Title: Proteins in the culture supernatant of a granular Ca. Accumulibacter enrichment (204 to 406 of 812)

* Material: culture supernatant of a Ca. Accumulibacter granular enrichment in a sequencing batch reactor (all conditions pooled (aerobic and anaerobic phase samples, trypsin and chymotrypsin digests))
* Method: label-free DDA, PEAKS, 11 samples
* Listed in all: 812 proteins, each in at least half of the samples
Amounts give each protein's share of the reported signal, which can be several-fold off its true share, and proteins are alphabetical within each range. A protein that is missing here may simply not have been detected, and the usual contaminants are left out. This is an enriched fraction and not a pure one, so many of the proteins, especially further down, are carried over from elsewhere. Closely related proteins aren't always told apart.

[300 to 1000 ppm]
* BvO1_Prokka_04066 TonB-dependent receptor SusC
* BvO1_Prokka_06147 Ammonia monooxygenase gamma subunit
* BvO1_Prokka_08245 hypothetical protein
* BvO1_Prokka_112721 Protein oar
* BvO1_Prokka_11807 hypothetical protein
* BvO1_Prokka_11991 putative enoyl-CoA hydratase
* BvO1_Prokka_120515 Leu/Ile/Val-binding protein
* BvO1_Prokka_120559 Cytochrome c oxidase subunit 2
* BvO1_Prokka_125577 EPS I polysaccharide export outer membrane protein EpsA
* BvO1_Prokka_125603 hypothetical protein
* BvO1_Prokka_126714 Leu/Ile/Val-binding protein
* BvO1_Prokka_128008 3-hydroxy-D-aspartate aldolase
* BvO1_Prokka_20371 hypothetical protein
* BvO1_Prokka_20615 30S ribosomal protein S4
* BvO1_Prokka_20629 50S ribosomal protein L24
* BvO1_Prokka_20637 50S ribosomal protein L2
* BvO1_Prokka_20638 50S ribosomal protein L23
* BvO1_Prokka_20642 Elongation factor Tu
* BvO1_Prokka_21997 hypothetical protein
* BvO1_Prokka_22690 Vitamin B12 transporter BtuB
* BvO1_Prokka_26134 hypothetical protein
* BvO1_Prokka_27711 Extracellular serine proteinase
* BvO1_Prokka_27716 Hemagglutinin/proteinase
* BvO1_Prokka_27717 Hemagglutinin/proteinase
* BvO1_Prokka_32689 hypothetical protein
* BvO1_Prokka_35314 50S ribosomal protein L13
* BvO1_Prokka_35336 Pyrophosphate--fructose 6-phosphate 1-phosphotransferase
* BvO1_Prokka_36043 hypothetical protein
* BvO1_Prokka_37760 47 kDa outer membrane protein
* BvO1_Prokka_40128 Outer membrane porin F
* BvO1_Prokka_40453 hypothetical protein
* BvO1_Prokka_41131 hypothetical protein
* BvO1_Prokka_45954 hypothetical protein
* BvO1_Prokka_46310 hypothetical protein
* BvO1_Prokka_46391 hypothetical protein
* BvO1_Prokka_46443 31 kDa immunogenic protein
* BvO1_Prokka_47226 Fimbrial protein
* BvO1_Prokka_47270 Tol-Pal system protein TolB
* BvO1_Prokka_50381 hypothetical protein
* BvO1_Prokka_52037 Extracellular protease
* BvO1_Prokka_59946 hypothetical protein
* BvO1_Prokka_63734 hypothetical protein
* BvO1_Prokka_64208 Fimbrial assembly protein PilQ
* BvO1_Prokka_66253 hypothetical protein
* BvO1_Prokka_68453 Cold shock-like protein CspA
* BvO1_Prokka_71565 hypothetical protein
* BvO1_Prokka_71697 Glyceraldehyde-3-phosphate dehydrogenase
* BvO1_Prokka_71775 Cytochrome c-555
* BvO1_Prokka_71776 hypothetical protein
* BvO1_Prokka_71804 hypothetical protein
* BvO1_Prokka_73059 hypothetical protein
* BvO1_Prokka_77752 Tail sheath protein
* BvO1_Prokka_80597 Glucose-6-phosphate isomerase 1
* BvO1_Prokka_98345 tRNA(Glu)-specific nuclease WapA
* BvO2_Prokka_114388 TonB-dependent receptor SusC
* BvO2_Prokka_23172 Pesticin receptor
* BvO2_Prokka_44033 Outer membrane protein A
* BvO3_Prokka_90688 hypothetical protein
* BvO4_Prokka_152322 Outer membrane porin protein 32
* BvO4_Prokka_21111 Porin

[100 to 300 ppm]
* BvO1_Prokka_01395 Colicin I receptor
* BvO1_Prokka_01537 50S ribosomal protein L7/L12
* BvO1_Prokka_02605 hypothetical protein
* BvO1_Prokka_03395 Dihydrolipoyllysine-residue succinyltransferase component of 2-oxoglutarate dehydrogenase complex
* BvO1_Prokka_03396 2-oxoglutarate dehydrogenase E1 component
* BvO1_Prokka_05208 DNA-binding protein Bv3F
* BvO1_Prokka_06145 Ubiquinol-cytochrome c reductase iron-sulfur subunit
* BvO1_Prokka_07471 Polyphosphate:AMP phosphotransferase
* BvO1_Prokka_07774 hypothetical protein
* BvO1_Prokka_09089 Alkyl hydroperoxide reductase C
* BvO1_Prokka_102037 Outer membrane porin F
* BvO1_Prokka_104634 D-xylose-binding periplasmic protein
* BvO1_Prokka_106505 hypothetical protein
* BvO1_Prokka_107155 Starch-binding protein SusD
* BvO1_Prokka_107314 Malate dehydrogenase
* BvO1_Prokka_109162 Propionyl-CoA carboxylase alpha chain mitochondrial
* BvO1_Prokka_109177 30S ribosomal protein S20
* BvO1_Prokka_109206 Protein-export protein SecB
* BvO1_Prokka_109313 50S ribosomal protein L7/L12
* BvO1_Prokka_109315 50S ribosomal protein L1
* BvO1_Prokka_112722 hypothetical protein
* BvO1_Prokka_113566 Cold shock protein
* BvO1_Prokka_113965 Porin Omp2b
* BvO1_Prokka_114331 hypothetical protein
* BvO1_Prokka_115033 putative cold shock protein y4cH
* BvO1_Prokka_117646 Propionate--CoA ligase
* BvO1_Prokka_11825 hypothetical protein
* BvO1_Prokka_11856 hypothetical protein
* BvO1_Prokka_12018 Methylmalonyl-CoA carboxyltransferase 12S subunit
* BvO1_Prokka_12041 Putative phosphate permease
* BvO1_Prokka_125539 Thioredoxin
* BvO1_Prokka_125559 30S ribosomal protein S15
* BvO1_Prokka_125560 Polyribonucleotide nucleotidyltransferase
* BvO1_Prokka_127854 Esterase EstA
* BvO1_Prokka_128056 Glutamate/aspartate import solute-binding protein
* BvO1_Prokka_129126 Menaquinone reductase iron-sulfur cluster-binding subunit
* BvO1_Prokka_129199 Enolase
* BvO1_Prokka_131409 Biopolymer transport protein ExbB
* BvO1_Prokka_13960 Protein oar
* BvO1_Prokka_14711 hypothetical protein
* BvO1_Prokka_15051 Putative outer membrane protein
* BvO1_Prokka_15136 30S ribosomal protein S7
* BvO1_Prokka_15491 O-acetylserine sulfhydrylase
* BvO1_Prokka_15560 putative cytochrome c oxidase subunit 1
* BvO1_Prokka_16285 Glyceraldehyde-3-phosphate dehydrogenase
* BvO1_Prokka_16791 hypothetical protein
* BvO1_Prokka_18147 Peptidoglycan-associated lipoprotein
* BvO1_Prokka_18309 hypothetical protein
* BvO1_Prokka_19832 hypothetical protein
* BvO1_Prokka_20624 50S ribosomal protein L18
* BvO1_Prokka_20625 50S ribosomal protein L6
* BvO1_Prokka_20628 50S ribosomal protein L5
* BvO1_Prokka_20639 50S ribosomal protein L4
* BvO1_Prokka_20640 50S ribosomal protein L3
* BvO1_Prokka_21992 TonB-dependent receptor SusC
* BvO1_Prokka_22414 hypothetical protein
* BvO1_Prokka_22554 ATP synthase subunit alpha
* BvO1_Prokka_23830 hypothetical protein
* BvO1_Prokka_24595 Major capsid protein
* BvO1_Prokka_25482 hypothetical protein
* BvO1_Prokka_26218 Protein LemA
* BvO1_Prokka_26921 hypothetical protein
* BvO1_Prokka_27712 Leupeptin-inactivating enzyme 1
* BvO1_Prokka_32620 hypothetical protein
* BvO1_Prokka_33557 Fumarate reductase flavoprotein subunit
* BvO1_Prokka_35313 30S ribosomal protein S9
* BvO1_Prokka_35350 Pyruvate dehydrogenase E1 component
* BvO1_Prokka_35356 sn-glycerol-3-phosphate-binding periplasmic protein UgpB
* BvO1_Prokka_35540 Major cold shock protein CspA
* BvO1_Prokka_36033 Fimbrial protein
* BvO1_Prokka_36046 putative lipoprotein YdcL
* BvO1_Prokka_36064 Pyruvate synthase subunit PorB
* BvO1_Prokka_36110 Nitrite reductase
* BvO1_Prokka_36268 hypothetical protein
* BvO1_Prokka_41322 Type IV pilus biogenesis factor PilY1
* BvO1_Prokka_42784 hypothetical protein
* BvO1_Prokka_43380 Nitrous-oxide reductase
* BvO1_Prokka_43433 50S ribosomal protein L32
* BvO1_Prokka_43438 Acyl carrier protein
* BvO1_Prokka_44269 Leu/Ile/Val-binding protein
* BvO1_Prokka_46337 Small heat shock protein C2
* BvO1_Prokka_46405 L-cystine-binding protein FliY
* BvO1_Prokka_47238 hypothetical protein
* BvO1_Prokka_47247 Superoxide dismutase
* BvO1_Prokka_47250 hypothetical protein
* BvO1_Prokka_47272 Cell division coordinator CpoB
* BvO1_Prokka_47340 Trehalose synthase/amylase TreS
* BvO1_Prokka_47350 Arylsulfatase
* BvO1_Prokka_51782 30S ribosomal protein S1
* BvO1_Prokka_51800 30S ribosomal protein S2
* BvO1_Prokka_56700 TonB-dependent receptor SusC
* BvO1_Prokka_58590 Cold shock protein CspA
* BvO1_Prokka_60449 hypothetical protein
* BvO1_Prokka_64196 S-adenosylmethionine synthase
* BvO1_Prokka_64213 NAD(P) transhydrogenase subunit beta
* BvO1_Prokka_66363 hypothetical protein
* BvO1_Prokka_67171 30S ribosomal protein S16
* BvO1_Prokka_67203 Malate synthase
* BvO1_Prokka_68627 Minor fimbrium subunit Mfa5
* BvO1_Prokka_71513 hypothetical protein
* BvO1_Prokka_71821 ATP synthase gamma chain
* BvO1_Prokka_71824 ATP synthase subunit b
* BvO1_Prokka_76174 Protein hcp1
* BvO1_Prokka_77808 Flagellin FljM
* BvO1_Prokka_78356 hypothetical protein
* BvO1_Prokka_78373 hypothetical protein
* BvO1_Prokka_78570 DNA-binding protein HU-beta
* BvO1_Prokka_78605 Polyphosphate kinase
* BvO1_Prokka_79463 hypothetical protein
* BvO1_Prokka_80331 hypothetical protein
* BvO1_Prokka_82851 Major cold shock protein CspA
* BvO1_Prokka_83542 Pesticin receptor
* BvO1_Prokka_84585 hypothetical protein
* BvO1_Prokka_86718 putative ABC transporter-binding protein
* BvO1_Prokka_92421 Succinate--CoA ligase
* BvO1_Prokka_93670 Vitamin B12 transporter BtuB
* BvO1_Prokka_96893 10 kDa chaperonin
* BvO1_Prokka_96894 60 kDa chaperonin
* BvO1_Prokka_97023 hypothetical protein
* BvO1_Prokka_98245 Elongation factor Tu
* BvO2_Prokka_105099 hypothetical protein
* BvO2_Prokka_110023 Outer cell wall protein
* BvO2_Prokka_114265 Pesticin receptor
* BvO2_Prokka_120477 Fimbrial protein P9-2
* BvO2_Prokka_129289 Outer membrane porin protein 32
* BvO2_Prokka_27914 Protein oar
* BvO2_Prokka_31598 Serine-aspartate repeat-containing protein D
* BvO2_Prokka_52391 Elongation factor Tu
* BvO2_Prokka_71276 Major cold shock protein CspA
* BvO2_Prokka_87560 hypothetical protein
* BvO3_Prokka_137331 hypothetical protein
* BvO3_Prokka_156911 hypothetical protein
* BvO3_Prokka_164753 hypothetical protein
* BvO3_Prokka_167589 Flagellin
* BvO3_Prokka_47630 hypothetical protein
* BvO3_Prokka_61505 hypothetical protein
* BvO3_Prokka_95484 Tubulin alpha chain
* BvO4_Prokka_114226 Outer cell wall protein
* BvO4_Prokka_127796 hypothetical protein
* BvO4_Prokka_156541 hypothetical protein
* BvO4_Prokka_175021 TonB-dependent receptor SusC
* BvO4_Prokka_27317 Elongation factor Tu
* BvO4_Prokka_90446 hypothetical protein